# BLMH, Bleomycin hydrolase in Oryctolagus cuniculus [P13019]

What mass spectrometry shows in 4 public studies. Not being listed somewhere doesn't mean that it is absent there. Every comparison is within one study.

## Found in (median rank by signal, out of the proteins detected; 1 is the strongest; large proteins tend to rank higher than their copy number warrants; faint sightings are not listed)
- liver (Oryctolagus cuniculus with Rabbit haemorrhagic disease virus)  #280 of 1200 (1 study)
- liver  #290 of 1100 (1 study)
- heart left ventricle  #840 of 4300 (1 study)
- seminal plasma  #290 of 460 (1 study)

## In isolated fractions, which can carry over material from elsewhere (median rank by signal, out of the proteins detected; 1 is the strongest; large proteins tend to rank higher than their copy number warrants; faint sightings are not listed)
- brain, extracellular vesicles  #400 of 1600 (1 study)